# Beta-arrestin-1 (ARRB1), Homo sapiens [P49407] (entries 1 to 217 of 651)

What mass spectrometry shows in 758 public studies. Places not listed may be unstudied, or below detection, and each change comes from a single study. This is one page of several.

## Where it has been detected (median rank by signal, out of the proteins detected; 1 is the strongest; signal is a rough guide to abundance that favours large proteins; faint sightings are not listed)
Huh7 cells (Homo sapiens with Poliovirus)	no. 240 of 1800 (1 study)
peripheral blood leukocytes	no. 390 of 4100 (1 study)
Huh7 cells (Homo sapiens with Dengue virus)	no. 260 of 1800 (1 study)
NCI-H660 cells	no. 610 of 9500 (1 study)
perirhinal cortex	no. 460 of 4900 (1 study)
intermediate monocytes	no. 440 of 4100 (1 study)
internal thoracic artery endothelial cells	no. 380 of 3000 (1 study)
dermal lymphatic endothelial cells	no. 480 of 4600 (1 study)
blood platelets	no. 360 of 2600 (4 studies, 270 to 440)
fibroblastic foci	no. 380 of 2700 (1 study)
placenta barrier model	no. 630 of 7000 (1 study)
Huh7 cells (Homo sapiens with Zika virus)	no. 320 of 1800 (1 study)
platelets	no. 440 of 3100 (7 studies, 260 to 810)
AsPC-1 cells	no. 520 of 4000 (3 studies, 490 to 610)
SUIT-2.028 cells	no. 360 of 1700 (1 study)
CD34+ hematopoietic stem/progenitor cells	no. 770 of 7000 (1 study)
olfactory bulb	no. 510 of 3000 (2 studies, 440 to 580)
KBM-7 cells	no. 810 of 7500 (1 study)
lentoid bodies	no. 890 of 8700 (1 study)
ME-1 cells	no. 740 of 5800 (1 study)
substantia nigra	no. 710 of 4800 (3 studies, 540 to 740)
iPSC-derived microglia	no. 710 of 4800 (4 studies, 400 to 1000)
Purkinje cells	no. 610 of 3400 (1 study)
monocyte-derived mature dendritic cells (Homo sapiens with Human alphaherpesvirus 2)	no. 670 of 3900 (1 study)
lung microvascular endothelial cells	no. 730 of 4600 (1 study)
monocyte-derived mature dendritic cells	no. 670 of 3900 (1 study)
endothelial cells	no. 720 of 4300 (1 study)
dorsolateral prefrontal cortex	no. 590 of 2800 (1 study)
cardiac endothelial cells	no. 1100 of 8400 (1 study)
mobilized peripheral blood CD34+ cells	no. 1000 of 8300 (1 study)
mature monocyte-derived dendritic cells (Homo sapiens with human herpesvirus 2)	no. 720 of 3800 (1 study)
MUTZ-3 cells	no. 750 of 4200 (1 study)
liver sinusoidal endothelial cells	no. 980 of 6800 (1 study)
cerebral cortex	no. 880 of 5500 (5 studies, 640 to 1200)
monocyte-derived dendritic cells	no. 550 of 2100 (1 study)
microglia	no. 1000 of 7200 (1 study)
peripheral blood AML blasts	no. 890 of 5500 (1 study)
mature monocyte-derived dendritic cells	no. 740 of 3800 (1 study)
peripheral blood mononuclear cells	no. 940 of 6100 (4 studies, 590 to 2000)
iPSC-derived macrophages	no. 810 of 4500 (4 studies, 560 to 960)
mammary xenograft tumor (Homo sapiens with Mus musculus)	no. 1100 of 8100 (1 study)
hippocampus	no. 800 of 4100 (2 studies, 580 to 1000)
MEG-01 cells	no. 1100 of 7300 (2 studies, 570 to 1600)
KG-1a cells	no. 960 of 6000 (1 study)
mature monocyte-derived dendritic cells (Homo sapiens with human herpesvirus 1)	no. 770 of 3800 (1 study)
monocyte-derived mature dendritic cells (Homo sapiens with Human alphaherpesvirus 1)	no. 790 of 3900 (1 study)
OCI-AML3 cells	no. 840 of 4300 (3 studies, 690 to 1600)
leukemic stem/progenitor cells	no. 1100 of 7800 (1 study)
TEX cells	no. 1100 of 6800 (1 study)
OE19 cells	no. 740 of 3200 (1 study)
SUIT-2 cells	no. 620 of 2300 (2 studies, 230 to 1000)
neuroblastoma cells	no. 810 of 3800 (1 study)
HEL cells	no. 970 of 5500 (1 study)
monocyte-derived macrophages	no. 940 of 5000 (8 studies, middle half 720 to 1100)
brainstem	no. 850 of 4000 (1 study)
dentate gyrus	no. 940 of 4900 (1 study)
trophoblast stem cells	no. 980 of 5200 (2 studies, 850 to 1100)
SK-N-BE(2) cells	no. 1100 of 6600 (2 studies)
skin-derived mast cells	no. 870 of 4100 (1 study)
thrombus	no. 590 of 1800 (2 studies, 370 to 800)
HSB-2 cells	no. 810 of 3300 (1 study)
prefrontal cortex	no. 1000 of 5100 (2 studies, 530 to 1500)
cerebellum	no. 870 of 3700 (5 studies, 860 to 1200)
pleura	no. 1100 of 5500 (1 study)
SK-N-BE(2) cells (Homo sapiens with Human alphaherpesvirus 3)	no. 1100 of 5600 (1 study)
blood outgrowth endothelial cells	no. 1300 of 8300 (1 study)
intestinal organoid monolayers (Homo sapiens with microbial community)	no. 1200 of 6300 (1 study)
lung endothelial cells	no. 1400 of 8500 (1 study)
kidney endothelial cells	no. 1400 of 8500 (1 study)
white matter	no. 910 of 3600 (3 studies, 850 to 1000)
endothelial colony forming cells	no. 1400 of 8300 (1 study)
SET-2 cells	no. 1200 of 5900 (1 study)
KG-1 cells	no. 1200 of 6000 (1 study)
iris	no. 820 of 2800 (1 study)
AML blasts	no. 1200 of 5800 (2 studies, 1000 to 1400)
peripheral blood leukemia cells	no. 1200 of 5600 (3 studies, 980 to 1400)
skin tumor	no. 1300 of 6500 (1 study)
TT cells	no. 1500 of 8100 (1 study)
colorectal cancer organoid cells	no. 1100 of 4700 (2 studies, 1100 to 1200)
aortic endothelial cells	no. 1300 of 6100 (2 studies, 910 to 1700)
Caco-2 cells	no. 1200 of 4900 (6 studies, 810 to 2400)
liver endothelial cells	no. 1600 of 8400 (1 study)
trophectoderm-like cells	no. 1600 of 8600 (1 study)
medulla oblongata	no. 920 of 2900 (1 study)
CD34+ bone marrow cells	no. 1100 of 4100 (1 study)
monocytes	no. 930 of 2900 (4 studies, 430 to 2200)
HEL92.1.7 cells	no. 1300 of 5800 (1 study)
ALL-SIL cells	no. 990 of 3300 (1 study)
MV4-11 cells	no. 1400 of 6300 (6 studies, 1000 to 2400)
adipose tissue mast cells	no. 940 of 3000 (1 study)
glomerulus	no. 950 of 2900 (2 studies, 900 to 1000)
NT2-D1 cells	no. 1200 of 4800 (1 study)
circulating osteoprogenitor cells	no. 950 of 2900 (1 study)
monocytes (Homo sapiens with Zika virus)	no. 950 of 2800 (1 study)
MD55A3 cells	no. 1600 of 7700 (1 study)
cytotrophoblast progenitor cells	no. 990 of 2900 (1 study)
lung	no. 1100 of 3400 (9 studies, middle half 850 to 1700)
NALM-6 cells	no. 1700 of 8100 (1 study)
2102Ep cells	no. 1100 of 3200 (1 study)
Panc-1 cells	no. 1400 of 5600 (8 studies, middle half 1300 to 1700)
intestinal epithelial cell monolayers	no. 1400 of 5500 (1 study)
PSN1 cells	no. 1800 of 8900 (1 study)
frontal cortex	no. 1200 of 3700 (5 studies, 740 to 1800)
KCNR cells	no. 1800 of 8700 (1 study)
SK-N-BE(2)-C cells	no. 1300 of 4700 (1 study)
enteroids	no. 1500 of 6300 (1 study)
skin mast cells	no. 1000 of 2900 (1 study)
lung alveoli	no. 800 of 1700 (1 study)
choroid plexus organoids	no. 1500 of 6300 (1 study)
coronary artery endothelial cells	no. 1200 of 3900 (4 studies, 570 to 1300)
left ventricle myocardium	no. 1000 of 2800 (1 study)
OCI cells	no. 1000 of 2900 (1 study)
Mast97 cells	no. 1800 of 8700 (1 study)
amygdala	no. 820 of 1700 (1 study)
brain	no. 1400 of 4700 (5 studies, 540 to 1700)
H441 cells	no. 1700 of 7600 (3 studies, 750 to 2100)
AML cells	no. 1500 of 5800 (4 studies, 910 to 2300)
cerebellar cortex	no. 780 of 1500 (1 study)
premotor cortex	no. 1200 of 3700 (1 study)
LS1034 cells	no. 1800 of 7900 (1 study)
UPMD2 cells	no. 1100 of 3200 (1 study)
MAST109 cells	no. 1900 of 8700 (1 study)
THP-1 macrophages (Homo sapiens with Vaccinia virus)	no. 1700 of 7200 (1 study)
organotypic epidermis	no. 1700 of 6700 (1 study)
Kasumi-1 cells	no. 1400 of 4500 (3 studies, 1300 to 2900)
macrophages	no. 1200 of 3600 (2 studies, 730 to 1800)
placenta	no. 1000 of 2500 (1 study)
acute myeloid leukemia cells	no. 1400 of 4300 (1 study)
temporal lobe	no. 1300 of 3800 (1 study)
T-ALL cells	no. 1800 of 7500 (1 study)
occipital cortex	no. 1300 of 3800 (1 study)
MOLM-13 cells	no. 1500 of 4800 (4 studies, 670 to 2600)
SW1463 cells	no. 2000 of 8600 (1 study)
EOL-1 cells	no. 1600 of 5900 (1 study)
colon submucosa/wall	no. 1200 of 3000 (1 study)
skin organoid epidermis	no. 1800 of 7100 (1 study)
naive T cells	no. 1600 of 5400 (1 study)
UT-7 cells	no. 1600 of 5900 (1 study)
parietal cortex	no. 1300 of 3700 (1 study)
prostate	no. 1100 of 2500 (3 studies, 860 to 2500)
umbilical vein endothelial cells	no. 1600 of 5400 (5 studies, 930 to 2300)
HFFF-TERT fibroblasts (Homo sapiens with human cytomegalovirus)	no. 1700 of 5800 (1 study)
GP2d cells	no. 1700 of 6200 (1 study)
Flp-In T-REx 293 cells	no. 2000 of 8300 (1 study)
brain endothelial cells	no. 2000 of 8500 (1 study)
tear fluid	no. 1200 of 3000 (5 studies, 1100 to 1600)
HUVEC-CS cells	no. 1700 of 5900 (1 study)
3D bone model	no. 1300 of 3300 (1 study)
THP-1 macrophages	no. 1600 of 4800 (8 studies, middle half 1300 to 1800)
iPSC-derived cortical neurons	no. 1500 of 4600 (1 study)
ABC-1 cells	no. 1300 of 3300 (1 study)
NB4 cells	no. 1700 of 6000 (1 study)
THP-1 cells (Homo sapiens with Semliki Forest virus)	no. 1600 of 4900 (1 study)
A673 cells	no. 1800 of 6300 (1 study)
meninges	no. 1300 of 3100 (1 study)
neurons	no. 1700 of 5800 (1 study)
bone marrow	no. 1400 of 3800 (2 studies, 680 to 2100)
CD8+ T cell clones	no. 1200 of 2800 (1 study)
pelvis	no. 1700 of 5400 (1 study)
HUVEC	no. 1800 of 6500 (5 studies, 720 to 2900)
iPSC-derived myoblasts	no. 1800 of 5700 (1 study)
LNCaP AI cells	no. 1900 of 6700 (1 study)
LS174T cells	no. 1600 of 4700 (2 studies, 1200 to 2100)
pancreatic tumor	no. 2100 of 7600 (3 studies, 1700 to 2300)
subcutaneous adipose tissue	no. 1500 of 3900 (3 studies, 1400 to 2600)
451Lu cells	no. 1500 of 4000 (1 study)
BE(2)-C cells	no. 1800 of 5400 (2 studies, 1600 to 2000)
colon mucosa	no. 1500 of 3700 (4 studies, 1200 to 1900)
hippocampal graft (Homo sapiens with Mus musculus)	no. 2100 of 7600 (1 study)
induced hepatocytes	no. 1800 of 5900 (1 study)
Caco-2 cells (Homo sapiens with Severe acute respiratory syndrome coronavirus 2)	no. 1700 of 5100 (4 studies, 1300 to 2400)
iPSC-derived neurons	no. 2000 of 6800 (4 studies, 1800 to 2700)
medulloblastoma tumor	no. 2200 of 8300 (1 study)
ChiPS4 cells	no. 1500 of 3900 (1 study)
Capan-2 cells	no. 1200 of 2400 (3 studies, 1200 to 2000)
induced neurons	no. 2100 of 7600 (3 studies, 2100 to 3900)
CD8+ T cells	no. 1100 of 2100 (1 study)
skull	no. 1600 of 4200 (2 studies, 1000 to 2200)
SKOV3-IP1 cells	no. 1900 of 6300 (1 study)
memory T cells	no. 1800 of 5500 (1 study)
honeycomb cyst airway	no. 1500 of 3500 (1 study)
synovial membrane	no. 2000 of 7000 (1 study)
carotid atherosclerotic plaque	no. 1600 of 4400 (1 study)
BT-474 cells	no. 1900 of 5800 (4 studies, 1600 to 3400)
U1 cells (Homo sapiens with Human immunodeficiency virus 1)	no. 2000 of 6400 (1 study)
NT2 cells	no. 1900 of 6100 (2 studies, 1400 to 2400)
ECRF24 cells	no. 1400 of 3300 (1 study)
cortical organoids	no. 1900 of 5500 (2 studies, 1300 to 2400)
retina	no. 1600 of 4100 (2 studies, 160 to 3000)
adipocytes	no. 1500 of 3700 (2 studies)
IGROV1 cells	no. 1800 of 5200 (1 study)
HCCLM3 cells	no. 1900 of 5800 (1 study)
LOUCY cells	no. 1500 of 3600 (1 study)
aortic valve	no. 1600 of 3800 (1 study)
SKM-1 cells	no. 2000 of 6000 (1 study)
iPSC-derived endothelial cells	no. 2100 of 6700 (1 study)
U937 cells	no. 1900 of 5400 (6 studies, 1300 to 2100)
MDA-MB-468 cells	no. 2100 of 6700 (3 studies, 2000 to 2400)
mammary epithelial and breast cancer cell lines	no. 1700 of 4300 (1 study)
LX-2 cells	no. 2200 of 7300 (2 studies, 1600 to 2800)
sonicate fluid	no. 1400 of 2700 (1 study)
olfactory mucosa	no. 1500 of 3300 (1 study)
colon goblet cells	no. 2200 of 6800 (1 study)
lung tumor	no. 2000 of 5700 (4 studies, 1400 to 3600)
PC-3 cells	no. 2300 of 7500 (5 studies, 1700 to 3800)
colon cancer cells	no. 2100 of 6100 (1 study)
breast tumor	no. 1900 of 4900 (3 studies, 1700 to 2400)
spleen	no. 1500 of 3200 (1 study)
NCI-H1568 cells	no. 2300 of 7200 (1 study)
ileum	no. 1600 of 3500 (1 study)
pancreatic cancer cell lines	no. 1600 of 3500 (1 study)
colon organoids	no. 1600 of 3300 (3 studies, 370 to 1900)
T47D cells	no. 1900 of 4800 (7 studies, 1200 to 3600)
breast	no. 2100 of 5900 (3 studies, 1700 to 3100)
motor cortex	no. 1500 of 3000 (1 study)
low-density neutrophils	no. 1600 of 3200 (1 study)
cortical plate	no. 1400 of 2600 (1 study)